**HexCer 18:1;O2/26:3**

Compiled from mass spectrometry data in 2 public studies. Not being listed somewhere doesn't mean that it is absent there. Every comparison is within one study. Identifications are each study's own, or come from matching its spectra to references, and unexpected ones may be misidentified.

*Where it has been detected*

* superior frontal white matter (Homo sapiens)	1 study
* superior parietal grey matter (Homo sapiens)	1 study
* superior parietal white matter (Homo sapiens)	1 study
* brain (Mus musculus)	1 study